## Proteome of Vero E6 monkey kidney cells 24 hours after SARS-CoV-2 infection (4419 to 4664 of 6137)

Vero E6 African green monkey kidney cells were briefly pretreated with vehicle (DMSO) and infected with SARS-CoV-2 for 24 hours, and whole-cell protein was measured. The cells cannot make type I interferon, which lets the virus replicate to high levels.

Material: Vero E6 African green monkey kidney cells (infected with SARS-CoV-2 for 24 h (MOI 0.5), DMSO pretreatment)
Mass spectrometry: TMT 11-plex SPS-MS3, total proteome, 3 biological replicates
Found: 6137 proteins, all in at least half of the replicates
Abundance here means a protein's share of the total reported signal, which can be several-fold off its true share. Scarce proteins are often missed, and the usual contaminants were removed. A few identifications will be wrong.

| Gene | Protein name | Amount (ppm) |
| --- | --- | --- |
| CGGBP1 | CGG triplet repeat binding protein 1 | 59 |
| NIPSNAP3A | Nipsnap homolog 3A | 59 |
| LAMC1 | Laminin subunit gamma 1 | 59 |
| TBC1D17 | TBC1 domain family member 17 | 59 |
| YIPF3 | Yip1 domain family member 3 | 59 |
| PUM2 | Pumilio RNA binding family member 2 | 59 |
| EXD2 | Exonuclease 3'-5' domain containing 2 | 59 |
| IMPA2 | Inositol-1-monophosphatase | 58 |
| RTN4IP1 | Reticulon 4 interacting protein 1 | 58 |
| HAX1 | HCLS1-associated protein X-1 | 58 |
| RNF185 | Ring finger protein 185 | 58 |
| NFATC2IP | Nuclear factor of activated T cells 2 interacting protein | 58 |
| DNAJC6 | DnaJ heat shock protein family (Hsp40) member C6 | 58 |
| INCENP | Inner centromere protein | 58 |
| VPS41 | Vacuolar protein sorting-associated protein 41 homolog | 58 |
| SNIP1 | Smad nuclear interacting protein 1 | 58 |
| RCHY1 | Ring finger and CHY zinc finger domain containing 1 | 58 |
| KIF16B | Kinesin-like protein KIF16B | 58 |
| RAB9B | RAB9B, member RAS oncogene family | 58 |
| EIF4H | Eukaryotic translation initiation factor 4H | 58 |
| NUDT19 | Nudix hydrolase 19 | 58 |
| FKBPL | FKBP prolyl isomerase like | 58 |
| MSI1 | Musashi RNA binding protein 1 | 58 |
| COX15 | Cytochrome c oxidase assembly homolog COX15 | 58 |
| CALCOCO1 | Calcium binding and coiled-coil domain 1 | 58 |
| SPCS1 | Signal peptidase complex subunit 1 | 58 |
| PHRF1 | PHD and ring finger domains 1 | 58 |
| A0A0D9SC08 | Interferon-inducible double-stranded RNA-dependent protein kinase activator A | 58 |
| PLEKHF2 | Pleckstrin homology and FYVE domain containing 2 | 58 |
| PAG1 | Phosphoprotein membrane anchor with glycosphingolipid microdomains 1 | 58 |
| NCKIPSD | NCK interacting protein with SH3 domain | 58 |
| SPP1 | Secreted phosphoprotein 1 | 58 |
| CENPU | Centromere protein U | 58 |
| ALG13 | ALG13 UDP-N-acetylglucosaminyltransferase subunit | 58 |
| A0A0D9RBP4 | Calcyphosin | 58 |
| ITSN1 | Intersectin 1 | 58 |
| MRPL52 | Mitochondrial ribosomal protein L52 | 58 |
| MTERF4 | Mitochondrial transcription termination factor 4 | 58 |
| TPRKB | TP53RK binding protein | 58 |
| TRIM27 | Tripartite motif containing 27 | 58 |
| PARVB | Parvin beta | 58 |
| BECN1 | Beclin 1 | 58 |
| ZZZ3 | ZZ-type zinc finger-containing protein 3 | 57 |
| REXO4 | REX4 homolog, 3'-5' exonuclease | 57 |
| COQ7 | 5-demethoxyubiquinone hydroxylase, mitochondrial | 57 |
| PXDN | Peroxidasin | 57 |
| EML3 | EMAP like 3 | 57 |
| TMEM223 | Transmembrane protein 223 | 57 |
| WDR19 | WD repeat domain 19 | 57 |
| MORC2 | MORC family CW-type zinc finger 2 | 57 |
| MTMR9 | Myotubularin related protein 9 | 57 |
| ARRB1 | Arrestin beta 1 | 57 |
| KHDC4 | KH domain containing 4, pre-mRNA splicing factor | 57 |
| MTMR6 | Myotubularin related protein 6 | 57 |
| CHKA | Choline kinase alpha | 57 |
| ABRAXAS1 | Abraxas 1, BRCA1 A complex subunit | 57 |
| UBL7 | Ubiquitin like 7 | 57 |
| DUT | Deoxyuridine triphosphatase | 57 |
| HGH1 | HGH1 homolog | 57 |
| EXOSC2 | Exosome component 2 | 57 |
| POLR2M | RNA polymerase II subunit M | 57 |
| GRK6 | G protein-coupled receptor kinase | 57 |
| HTT | Huntingtin | 57 |
| TIMM17B | Mitochondrial import inner membrane translocase subunit TIM17 | 57 |
| NCBP1 | Nuclear cap binding protein subunit 1 | 57 |
| SPCS2 | Signal peptidase complex subunit 2 | 57 |
| MLKL | Mixed lineage kinase domain like pseudokinase | 57 |
| DNM1 | Dynamin 1 | 57 |
| EFR3A | EFR3 homolog A | 56 |
| PI4KB | Phosphatidylinositol 4-kinase beta | 56 |
| GIGYF1 | GRB10 interacting GYF protein 1 | 56 |
| GOSR1 | Golgi SNAP receptor complex member 1 | 56 |
| GOLPH3 | Golgi phosphoprotein 3 | 56 |
| GCFC2 | GC-rich sequence DNA-binding factor 2 | 56 |
| CAMSAP3 | Calmodulin regulated spectrin associated protein family member 3 | 56 |
| PRKD2 | Serine/threonine-protein kinase | 56 |
| KIF5A | Kinesin-like protein | 56 |
| ZNF346 | Zinc finger protein 346 | 56 |
| MAPK14 | Mitogen-activated protein kinase | 56 |
| MND1 | Meiotic nuclear division protein 1 homolog | 56 |
| A0A0D9SE18 | Large ribosomal subunit protein uL3 | 56 |
| OPA3 | Outer mitochondrial membrane lipid metabolism regulator OPA3 | 56 |
| HDHD5 | Haloacid dehalogenase like hydrolase domain containing 5 | 56 |
| WDR33 | WD repeat domain 33 | 56 |
| DDX3X | DEAD-box helicase 3 X-linked | 56 |
| BCL7B | BAF chromatin remodeling complex subunit BCL7B | 56 |
| NAV1 | Neuron navigator 1 | 56 |
| ATAD2 | ATPase family AAA domain containing 2 | 56 |
| TRIP11 | Thyroid hormone receptor interactor 11 | 56 |
| TEFM | Transcription elongation factor, mitochondrial | 56 |
| SMARCAL1 | SWI/SNF related, matrix associated, actin dependent regulator of chromatin, subfamily a like 1 | 56 |
| INSR | Tyrosine-protein kinase receptor | 56 |
| SETD2 | SET domain containing 2, histone lysine methyltransferase | 56 |
| GOLGA7 | Golgin A7 | 56 |
| PAX8 | Paired box 8 | 56 |
| COX14 | Cytochrome c oxidase assembly factor COX14 | 56 |
| WWC1 | WW and C2 domain containing 1 | 56 |
| NSD2 | Nuclear receptor binding SET domain protein 2 | 56 |
| UNC13B | Unc-13 homolog B | 56 |
| GNAQ | G protein subunit alpha q | 56 |
| MBOAT7 | Membrane bound O-acyltransferase domain containing 7 | 55 |
| MED27 | Mediator complex subunit 27 | 55 |
| DDX58 | DExD/H-box helicase 58 | 55 |
| LCP1 | Lymphocyte cytosolic protein 1 | 55 |
| MICU2 | Mitochondrial calcium uptake 2 | 55 |
| TIMELESS | Timeless circadian regulator | 55 |
| APBB2 | Amyloid beta precursor protein binding family B member 2 | 55 |
| CBL | Cbl proto-oncogene | 55 |
| INTS1 | Integrator complex subunit 1 | 55 |
| MAPK12 | Mitogen-activated protein kinase | 55 |
| HERC2 | HECT and RLD domain containing E3 ubiquitin protein ligase 2 | 55 |
| EMC1 | ER membrane protein complex subunit 1 | 55 |
| PHF10 | PHD finger protein 10 | 55 |
| TRMT13 | tRNA methyltransferase 13 homolog | 55 |
| A0A0D9RJ65 | Hist_deacetyl domain-containing protein | 55 |
| MRGBP | MRG domain binding protein | 55 |
| NAA16 | N(alpha)-acetyltransferase 16, NatA auxiliary subunit | 55 |
| NVL | Nuclear VCP like | 55 |
| SUMF1 | Sulfatase modifying factor 1 | 55 |
| ERO1B | Endoplasmic reticulum oxidoreductase 1 beta | 55 |
| SLC27A1 | Solute carrier family 27 member 1 | 55 |
| ATP2B4 | Calcium-transporting ATPase | 55 |
| SEC11C | Signal peptidase complex catalytic subunit SEC11 | 55 |
| SMG5 | SMG5 nonsense mediated mRNA decay factor | 55 |
| UBR3 | E3 ubiquitin-protein ligase | 55 |
| ZNF800 | Zinc finger protein 800 | 55 |
| SLC25A17 | Solute carrier family 25 member 17 | 55 |
| GLYR1 | Glyoxylate reductase 1 homolog | 54 |
| KLHDC4 | Kelch domain containing 4 | 54 |
| CNNM3 | Cyclin and CBS domain divalent metal cation transport mediator 3 | 54 |
| RCOR3 | REST corepressor 3 | 54 |
| NFKB1 | Nuclear factor kappa B subunit 1 | 54 |
| PKD2 | Polycystin 2, transient receptor potential cation channel | 54 |
| DDX59 | DEAD-box helicase 59 | 54 |
| C10orf88 | Chromosome 10 open reading frame 88 | 54 |
| PPP3CB | Serine/threonine-protein phosphatase | 54 |
| PANK4 | 4'-phosphopantetheine phosphatase | 54 |
| SRGAP1 | SLIT-ROBO Rho GTPase activating protein 1 | 54 |
| NDUFAF3 | NADH:ubiquinone oxidoreductase complex assembly factor 3 | 54 |
| TTC21B | Tetratricopeptide repeat domain 21B | 54 |
| EMC10 | ER membrane protein complex subunit 10 | 54 |
| PPP3CA | Serine/threonine-protein phosphatase | 54 |
| CRYL1 | Crystallin lambda 1 | 54 |
| A0A0D9S1L1 | Ig-like domain-containing protein | 54 |
| A0A0D9R7V4 | Ig-like domain-containing protein | 54 |
| TRAM1 | Translocating chain-associated membrane protein | 54 |
| A0A0D9RCD1 | Nudix hydrolase domain-containing protein | 54 |
| RAB5B | RAB5B, member RAS oncogene family | 54 |
| SERAC1 | Serine active site containing 1 | 54 |
| USP36 | Ubiquitin specific peptidase 36 | 54 |
| SIN3B | SIN3 transcription regulator family member B | 54 |
| UBE2B | Ubiquitin conjugating enzyme E2 B | 54 |
| SLAIN2 | SLAIN motif family member 2 | 54 |
| TSPAN13 | Tetraspanin 13 | 54 |
| PARP12 | Poly(ADP-ribose) polymerase family member 12 | 54 |
| NADH5 | NADH-ubiquinone oxidoreductase chain 5 | 54 |
| CEP131 | Centrosomal protein 131 | 54 |
| YIPF4 | Protein YIPF | 54 |
| EXOSC8 | Exosome component 8 | 54 |
| PYURF | PIGY upstream reading frame | 54 |
| RPS6KA4 | Ribosomal protein S6 kinase | 54 |
| DNAL1 | Dynein axonemal light chain 1 | 54 |
| A0A0D9S1W9 | SH3 domain-containing protein | 54 |
| GNPNAT1 | Glucosamine 6-phosphate N-acetyltransferase | 54 |
| BAZ2A | Bromodomain adjacent to zinc finger domain 2A | 53 |
| DTD1 | D-aminoacyl-tRNA deacylase | 53 |
| DENND11 | DENN domain containing 11 | 53 |
| COQ3 | Coenzyme Q3, methyltransferase | 53 |
| ACP2 | Acid phosphatase 2, lysosomal | 53 |
| LSM14B | LSM family member 14B | 53 |
| UHRF1BP1L | UHRF1 binding protein 1 like | 53 |
| TFB2M | rRNA adenine N(6)-methyltransferase | 53 |
| TRAPPC13 | Trafficking protein particle complex 13 | 53 |
| CDR2 | Cerebellar degeneration related protein 2 | 53 |
| A0A0D9SB62 | 40S ribosomal protein S25 | 53 |
| TLR3 | Toll like receptor 3 | 53 |
| ALKBH5 | AlkB homolog 5, RNA demethylase | 53 |
| PROSER2 | Proline and serine rich 2 | 53 |
| MPZL1 | Myelin protein zero like 1 | 53 |
| BRAP | BRCA1 associated protein | 53 |
| CAMSAP2 | Calmodulin regulated spectrin associated protein family member 2 | 53 |
| AP4E1 | AP-4 complex subunit epsilon | 53 |
| GATM | Glycine amidinotransferase | 53 |
| PLEKHO2 | PH domain-containing protein | 53 |
| CFAP36 | Cilia and flagella associated protein 36 | 53 |
| NCBP3 | Nuclear cap binding subunit 3 | 53 |
| STON1 | Stonin-1 | 53 |
| SERPINE2 | Serpin family E member 2 | 53 |
| SCAI | Protein SCAI | 53 |
| PTPN9 | Protein tyrosine phosphatase non-receptor type 9 | 53 |
| SPPL2A | Signal peptide peptidase like 2A | 53 |
| IQSEC1 | IQ motif and Sec7 domain 1 | 53 |
| STX10 | Syntaxin 10 | 53 |
| R3HCC1L | R3H domain and coiled-coil containing 1 like | 53 |
| A0A0D9RBL4 | MFS domain-containing protein | 53 |
| HJURP | Holliday junction recognition protein | 53 |
| ANKS1A | Ankyrin repeat and sterile alpha motif domain containing 1A | 53 |
| SELENOS | Selenoprotein S | 53 |
| PATL1 | PAT1 homolog 1, processing body mRNA decay factor | 53 |
| AUP1 | AUP1 lipid droplet regulating VLDL assembly factor | 53 |
| OTUB2 | OTU deubiquitinase, ubiquitin aldehyde binding 2 | 53 |
| GAA | Glucosidase alpha, acid | 53 |
| ANO6 | Anoctamin | 52 |
| ATF7IP | Activating transcription factor 7 interacting protein | 52 |
| TMEM167B | Protein kish | 52 |
| NSL1 | NSL1 component of MIS12 kinetochore complex | 52 |
| SURF4 | Surfeit 4 | 52 |
| TST | Sulfurtransferase | 52 |
| RIOK3 | Serine/threonine-protein kinase RIO3 | 52 |
| WDR59 | WD repeat domain 59 | 52 |
| ZYG11B | Zyg-11 family member B, cell cycle regulator | 52 |
| FBXO3 | F-box protein 3 | 52 |
| COPS7A | COP9 signalosome subunit 7A | 52 |
| PLAUR | Plasminogen activator, urokinase receptor | 52 |
| A0A0D9RFY6 | Josephin domain-containing protein | 52 |
| OSGEPL1 | Probable tRNA N6-adenosine threonylcarbamoyltransferase, mitochondrial | 52 |
| NOSIP | Nitric oxide synthase-interacting protein | 52 |
| UACA | Uveal autoantigen with coiled-coil domains and ankyrin repeats | 52 |
| UQCC2 | Ubiquinol-cytochrome c reductase complex assembly factor 2 | 52 |
| CYBA | Cytochrome b-245 alpha chain | 52 |
| MIB1 | Mindbomb E3 ubiquitin protein ligase 1 | 52 |
| SF3B4 | Splicing factor 3b subunit 4 | 52 |
| BORCS5 | BLOC-1 related complex subunit 5 | 52 |
| ANAPC10 | Anaphase-promoting complex subunit 10 | 52 |
| REEP2 | Receptor expression-enhancing protein | 52 |
| DHX35 | DEAH-box helicase 35 | 52 |
| MRPS21 | Mitochondrial ribosomal protein S21 | 51 |
| TUBGCP5 | Gamma-tubulin complex component | 51 |
| PRPF39 | Pre-mRNA processing factor 39 | 51 |
| TOR3A | Torsin family 3 member A | 51 |
| ATG4C | Cysteine protease | 51 |
| GKAP1 | G kinase anchoring protein 1 | 51 |
| A0A0D9RDV2 | VPS9 domain-containing protein | 51 |
| FAM210B | Family with sequence similarity 210 member B | 51 |
| EEF1AKMT1 | EEF1A lysine methyltransferase 1 | 51 |
| ZFP91 | E3 ubiquitin-protein ligase ZFP91 | 51 |
| HPS3 | Hermansky-Pudlak syndrome 3 protein homolog | 51 |
| ARFGEF3 | ARFGEF family member 3 | 51 |
| MED1 | Mediator of RNA polymerase II transcription subunit 1 | 51 |
| A0A0D9SAI8 | RAN binding protein 10 | 51 |
| TDRD3 | Tudor domain containing 3 | 51 |
| DDX19A | DEAD-box helicase 19A | 51 |
| SKA3 | Spindle and kinetochore associated complex subunit 3 | 51 |
| LRCH2 | Leucine rich repeats and calponin homology domain containing 2 | 51 |
| LARP1B | La ribonucleoprotein domain family member 1B | 51 |
| GID4 | GID complex subunit 4 homolog | 51 |